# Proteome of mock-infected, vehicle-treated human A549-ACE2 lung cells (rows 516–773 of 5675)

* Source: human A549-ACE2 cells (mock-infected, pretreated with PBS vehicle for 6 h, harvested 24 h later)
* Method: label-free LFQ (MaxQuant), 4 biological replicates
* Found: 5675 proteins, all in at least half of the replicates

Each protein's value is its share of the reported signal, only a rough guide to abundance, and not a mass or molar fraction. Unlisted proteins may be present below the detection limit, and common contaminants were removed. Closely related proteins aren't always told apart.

| gene | abundance (%) | found in |
| --- | --- | --- |
| DDX21 | 0.036 | 4/4 |
| EIF3L | 0.036 | 4/4 |
| PSMD7 | 0.036 | 4/4 |
| TXNDC5 | 0.036 | 4/4 |
| ITGB6 | 0.036 | 4/4 |
| HADHA | 0.036 | 4/4 |
| DYNC1H1 | 0.035 | 4/4 |
| CTPS1 | 0.035 | 4/4 |
| PRKDC | 0.035 | 4/4 |
| APC | 0.035 | 4/4 |
| IFT80 | 0.035 | 4/4 |
| COX5A | 0.035 | 4/4 |
| APMAP | 0.035 | 4/4 |
| CLPTM1 | 0.035 | 4/4 |
| ERH | 0.035 | 4/4 |
| PYGB | 0.035 | 4/4 |
| GLG1 | 0.035 | 4/4 |
| CALU | 0.035 | 4/4 |
| RTN3 | 0.035 | 4/4 |
| SLIRP | 0.034 | 4/4 |
| EIF3A | 0.034 | 4/4 |
| RAB11B | 0.034 | 4/4 |
| RPL38 | 0.034 | 4/4 |
| EIF3G | 0.034 | 4/4 |
| NPEPPS | 0.034 | 4/4 |
| PLA2G4A | 0.034 | 4/4 |
| GCLC | 0.034 | 4/4 |
| COX6A1 | 0.034 | 4/4 |
| DUT | 0.034 | 4/4 |
| EFHD2 | 0.034 | 4/4 |
| FEN1 | 0.033 | 4/4 |
| SERPINH1 | 0.033 | 4/4 |
| PFAS | 0.033 | 4/4 |
| TBCA | 0.033 | 4/4 |
| RTCB | 0.033 | 4/4 |
| MYL12B/MYL12A/MYL9 | 0.033 | 4/4 |
| PCBD1 | 0.033 | 4/4 |
| SRP9 | 0.033 | 4/4 |
| ARL6IP1 | 0.033 | 4/4 |
| U2AF2 | 0.033 | 4/4 |
| PSMB1 | 0.033 | 4/4 |
| VPS13C | 0.033 | 4/4 |
| IGF2BP1 | 0.033 | 4/4 |
| RUVBL1 | 0.033 | 4/4 |
| AK2 | 0.033 | 4/4 |
| ELOC | 0.033 | 4/4 |
| TRIM47 | 0.033 | 4/4 |
| MAP4 | 0.033 | 4/4 |
| JPT2 | 0.033 | 4/4 |
| PTPRF | 0.033 | 4/4 |
| TBCB | 0.033 | 4/4 |
| ATP2A2 | 0.033 | 4/4 |
| XPO1 | 0.033 | 4/4 |
| EIF3E | 0.032 | 4/4 |
| PSMC1 | 0.032 | 4/4 |
| PSMB7 | 0.032 | 4/4 |
| PAICS | 0.032 | 4/4 |
| EIF4G1 | 0.032 | 4/4 |
| CORO1C | 0.032 | 4/4 |
| DDX17 | 0.032 | 4/4 |
| RPA1 | 0.032 | 4/4 |
| BLTP3A | 0.032 | 3/4 |
| PTMS | 0.032 | 4/4 |
| HADHB | 0.032 | 4/4 |
| SHMT2 | 0.032 | 4/4 |
| GRHPR | 0.032 | 4/4 |
| EIF3I | 0.032 | 4/4 |
| NAP1L4 | 0.032 | 4/4 |
| MCM4 | 0.032 | 4/4 |
| PSME1 | 0.032 | 4/4 |
| ASPH | 0.032 | 4/4 |
| LGMN | 0.032 | 4/4 |
| PLIN3 | 0.032 | 4/4 |
| SF1 | 0.032 | 4/4 |
| MAPRE1 | 0.032 | 4/4 |
| DPP3 | 0.032 | 4/4 |
| ACTR3 | 0.031 | 4/4 |
| AARS1 | 0.031 | 4/4 |
| LTA4H | 0.031 | 4/4 |
| TMEM205 | 0.031 | 4/4 |
| PSMB4 | 0.031 | 4/4 |
| HPRT1 | 0.031 | 4/4 |
| EIF5 | 0.031 | 4/4 |
| PSMC3 | 0.031 | 4/4 |
| PGRMC1 | 0.031 | 4/4 |
| COPA | 0.031 | 4/4 |
| KARS1 | 0.031 | 4/4 |
| PRPF19 | 0.031 | 4/4 |
| ATP5PO | 0.031 | 4/4 |
| UQCRC1 | 0.031 | 4/4 |
| G3BP2 | 0.031 | 4/4 |
| MCM5 | 0.031 | 4/4 |
| CAPZA2 | 0.031 | 4/4 |
| PRPS1 | 0.031 | 4/4 |
| SNRPG/SNRPGP15 | 0.031 | 4/4 |
| UBQLN1 | 0.031 | 4/4 |
| RNH1 | 0.031 | 4/4 |
| AFDN | 0.031 | 4/4 |
| PNP | 0.031 | 4/4 |
| HNRNPUL1 | 0.03 | 4/4 |
| DDX6 | 0.03 | 4/4 |
| CAPN1 | 0.03 | 4/4 |
| HSD17B10 | 0.03 | 4/4 |
| OTUB1 | 0.03 | 4/4 |
| DLD | 0.03 | 4/4 |
| STAT1 | 0.03 | 4/4 |
| VPS29 | 0.03 | 4/4 |
| IDH3B | 0.03 | 4/4 |
| EHD1 | 0.03 | 4/4 |
| CASP8 | 0.03 | 4/4 |
| EIF4B | 0.03 | 4/4 |
| SNRPC | 0.03 | 4/4 |
| TUBB4A | 0.03 | 4/4 |
| AKAP12 | 0.029 | 4/4 |
| LGALS3 | 0.029 | 4/4 |
| HDLBP | 0.029 | 4/4 |
| SNRPD3 | 0.029 | 4/4 |
| ARL8B | 0.029 | 4/4 |
| NASP | 0.029 | 4/4 |
| PSMD11 | 0.029 | 4/4 |
| ADH5 | 0.029 | 4/4 |
| SF3B1 | 0.029 | 4/4 |
| ANP32E | 0.029 | 4/4 |
| PAFAH1B2 | 0.029 | 4/4 |
| PSME3 | 0.029 | 4/4 |
| BUB3 | 0.029 | 4/4 |
| DDX1 | 0.029 | 4/4 |
| PRMT1 | 0.028 | 4/4 |
| UGP2 | 0.028 | 4/4 |
| PRPF8 | 0.028 | 4/4 |
| SUMO1 | 0.028 | 4/4 |
| ARF4 | 0.028 | 4/4 |
| CYB5A | 0.028 | 4/4 |
| PDXK | 0.028 | 4/4 |
| EIF3H | 0.028 | 4/4 |
| TMCO1 | 0.028 | 4/4 |
| RAB7A | 0.028 | 4/4 |
| NMT1 | 0.028 | 4/4 |
| CSNK2A1/CSNK2A3 | 0.028 | 4/4 |
| RBBP4 | 0.028 | 4/4 |
| RSL1D1 | 0.028 | 4/4 |
| TMPO | 0.028 | 4/4 |
| DLST | 0.028 | 4/4 |
| SNU13 | 0.028 | 4/4 |
| UBFD1 | 0.028 | 4/4 |
| PAFAH1B3 | 0.028 | 4/4 |
| TMX1 | 0.028 | 4/4 |
| CKAP4 | 0.028 | 4/4 |
| EPRS1 | 0.028 | 4/4 |
| TXNL1 | 0.028 | 4/4 |
| PDLIM5 | 0.028 | 4/4 |
| HMGB3 | 0.027 | 4/4 |
| SRSF4 | 0.027 | 4/4 |
| RTRAF | 0.027 | 4/4 |
| ECHS1 | 0.027 | 4/4 |
| PARP1 | 0.027 | 4/4 |
| RBM14 | 0.027 | 4/4 |
| TPD52L2 | 0.027 | 4/4 |
| TOMM20 | 0.027 | 4/4 |
| SEPTIN2 | 0.027 | 4/4 |
| PSMD1 | 0.027 | 4/4 |
| EIF4H | 0.027 | 4/4 |
| EIF1AX/EIF1AY | 0.027 | 4/4 |
| SRP14 | 0.027 | 4/4 |
| DTYMK | 0.027 | 4/4 |
| TJP1 | 0.027 | 4/4 |
| HSPA2 | 0.027 | 4/4 |
| SLC38A2 | 0.027 | 4/4 |
| CORO1B | 0.027 | 4/4 |
| PSMA3 | 0.027 | 4/4 |
| LMAN1 | 0.027 | 4/4 |
| TRAP1 | 0.027 | 4/4 |
| PSMD6 | 0.027 | 4/4 |
| ARPC2 | 0.027 | 4/4 |
| SF3B3 | 0.027 | 4/4 |
| C9orf78 | 0.027 | 4/4 |
| OLA1 | 0.027 | 4/4 |
| SNX3 | 0.026 | 4/4 |
| SSRP1 | 0.026 | 4/4 |
| ATP6V1B2 | 0.026 | 4/4 |
| POR | 0.026 | 4/4 |
| DYNC1I2 | 0.026 | 4/4 |
| PSMA2 | 0.026 | 4/4 |
| ETFB | 0.026 | 4/4 |
| SCD5 | 0.026 | 3/4 |
| THRAP3 | 0.026 | 4/4 |
| ELAVL1 | 0.026 | 4/4 |
| SFXN1 | 0.026 | 4/4 |
| PELP1 | 0.026 | 4/4 |
| PYGL | 0.026 | 4/4 |
| CPSF1 | 0.026 | 4/4 |
| KIF3B | 0.026 | 4/4 |
| PML | 0.026 | 4/4 |
| AIMP1 | 0.026 | 4/4 |
| SNRNP70 | 0.026 | 4/4 |
| NOLC1 | 0.026 | 4/4 |
| BLM | 0.026 | 4/4 |
| PPM1G | 0.026 | 4/4 |
| STX4 | 0.026 | 4/4 |
| UBA2 | 0.026 | 4/4 |
| TMOD3 | 0.026 | 4/4 |
| COPB1 | 0.026 | 4/4 |
| AIFM2 | 0.026 | 4/4 |
| TFRC | 0.026 | 4/4 |
| NDUFAB1 | 0.026 | 4/4 |
| HNRNPH3 | 0.026 | 4/4 |
| COX6C | 0.026 | 4/4 |
| UQCRH/UQCRHL | 0.026 | 4/4 |
| ELOB | 0.025 | 4/4 |
| RARS1 | 0.025 | 4/4 |
| ACAT2 | 0.025 | 4/4 |
| ACTR2 | 0.025 | 4/4 |
| MCM2 | 0.025 | 4/4 |
| CYRIB | 0.025 | 4/4 |
| TIMM50 | 0.025 | 4/4 |
| SEC61B | 0.025 | 4/4 |
| M6PR | 0.025 | 4/4 |
| ITGA6 | 0.025 | 4/4 |
| CAD | 0.025 | 4/4 |
| MARS1 | 0.025 | 4/4 |
| ARPP19 | 0.025 | 4/4 |
| PPP2CA | 0.025 | 4/4 |
| REEP5 | 0.025 | 4/4 |
| CD99 | 0.025 | 4/4 |
| FTL | 0.025 | 4/4 |
| GLUD1 | 0.025 | 4/4 |
| ATP5MG | 0.025 | 4/4 |
| ZNF207 | 0.025 | 4/4 |
| MFF | 0.025 | 4/4 |
| CAVIN1 | 0.025 | 4/4 |
| FARSA | 0.025 | 4/4 |
| GABARAPL1 | 0.025 | 4/4 |
| LACTB2 | 0.024 | 4/4 |
| EFTUD2 | 0.024 | 4/4 |
| DSG2 | 0.024 | 4/4 |
| MYO9A | 0.024 | 4/4 |
| STAM | 0.024 | 4/4 |
| IARS1 | 0.024 | 4/4 |
| GMPS | 0.024 | 4/4 |
| RAB14 | 0.024 | 4/4 |
| H1-10 | 0.024 | 4/4 |
| PSMC2 | 0.024 | 4/4 |
| MYBBP1A | 0.024 | 4/4 |
| ZYX | 0.024 | 4/4 |
| CYC1 | 0.024 | 4/4 |
| EIF3F | 0.024 | 4/4 |
| RBM8A | 0.024 | 4/4 |
| MYO1C | 0.024 | 4/4 |
| NSFL1C | 0.024 | 4/4 |
| TST | 0.024 | 4/4 |
| CHCHD3 | 0.024 | 4/4 |
| IDH3A | 0.024 | 4/4 |
| AIMP2 | 0.024 | 4/4 |
| ATP1A1 | 0.024 | 4/4 |
| EIF5B | 0.024 | 4/4 |
| MESD | 0.023 | 4/4 |
| ACP1 | 0.023 | 4/4 |
| PSMC6 | 0.023 | 4/4 |